**Caenorhabditis elegans got-1.2 (Aspartate aminotransferase, cytoplasmic)**

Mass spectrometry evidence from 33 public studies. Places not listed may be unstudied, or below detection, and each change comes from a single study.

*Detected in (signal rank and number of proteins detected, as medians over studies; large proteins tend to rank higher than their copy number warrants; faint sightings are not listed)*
dauer larva — rank 120 of 3100 (1 study)
whole body — rank 320 of 4900 (10 studies, middle half 260 to 420)
larva — rank 260 of 3300 (1 study)
whole animal — rank 330 of 4300 (5 studies, 200 to 600)
whole worm — rank 190 of 1400 (1 study)
whole organism — rank 360 of 3800 (7 studies, 250 to 780)
L4 larva — rank 370 of 3800 (2 studies, 280 to 450)
young adult — rank 420 of 4900 (3 studies, 390 to 430)
adult worm — rank 420 of 2100 (1 study)
whole body (Caenorhabditis elegans with Salmonella enterica) — rank 200 of 320 (1 study)
gonad — rank 650 of 2500 (1 study)
gravid adult — rank 770 of 3400 (1 study)
intestine — rank 810 of 2100 (1 study)

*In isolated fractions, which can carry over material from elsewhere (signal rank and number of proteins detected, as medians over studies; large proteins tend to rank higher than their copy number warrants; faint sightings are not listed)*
whole-animal lysate, insoluble fraction — rank 65 of 2700 (1 study)
whole-animal lysate, soluble fraction — rank 160 of 4000 (1 study)
whole animal, insoluble fraction — rank 360 of 3900 (1 study)
L4 larva, mitochondria — rank 920 of 5900 (1 study)

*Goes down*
adult day 10 vs adult day 1 [single whole adult Caenorhabditis elegans worms]: 2.3-fold (n=10)
adult day 10 vs adult day 5 [single whole adult Caenorhabditis elegans worms]: 1.9-fold (n=10)
L3 larvae (exiting dauer) vs dauer larvae [whole daf-2(e1370) mutant Caenorhabditis elegans larvae]: 2.2-fold (n=3)
day 6 vs day 0, wild type [insoluble protein aggregates from Caenorhabditis elegans]: 1.7-fold (n=3)
day 15 vs day 1 of adulthood, wild type [whole adult C. elegans worms]: 2.5-fold (n=4)